## Flagellar hook protein FlgE (flgE) in Pseudomonas aeruginosa [Q9I4P9]

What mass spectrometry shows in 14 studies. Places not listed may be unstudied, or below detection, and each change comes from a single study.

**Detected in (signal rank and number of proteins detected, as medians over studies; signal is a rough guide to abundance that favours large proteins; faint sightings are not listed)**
• pellicle biofilm — no. 310 of 1800 (1 study)
• cultured cells (Pseudomonas aeruginosa with Pseudomonas phage phiKZ) — no. 1500 of 3300 (1 study)
• cultured cells — no. 1400 of 3000 (9 studies, middle half 1400 to 1800)

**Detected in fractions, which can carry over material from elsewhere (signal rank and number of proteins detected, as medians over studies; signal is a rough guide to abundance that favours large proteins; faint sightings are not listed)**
• cultured cells, extracellular vesicles — no. 150 of 1500 (2 studies, 99 to 210)

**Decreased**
• oxaborole-resistant mutant 5 vs wild type — Pseudomonas aeruginosa cultured in LB medium to early stationary phase — quantified only in Wild type (n=4)
• oxaborole-resistant mutant 11 vs wild type — Pseudomonas aeruginosa cultured in LB medium to early stationary phase — 2.1x (n=4)
• 60 min vs 0 min after spectinomycin, in wild type — Pseudomonas aeruginosa PAO1 cells grown in LB — 1.7x (n=3)
• transition to carbon starvation (immediately after switch) vs 48 h nitrogen starvation — Pseudomonas aeruginosa UCBPP-PA14 cells in MOPS minimal medium — 1.6x (n=4)
• 24 h carbon starvation (after nitrogen starvation) vs 48 h nitrogen starvation — Pseudomonas aeruginosa UCBPP-PA14 cells in MOPS minimal medium — 1.6x (n=4)
• 10 µM D3 vs DMSO — Pseudomonas aeruginosa PAO1 cells — 1.5x (n=4)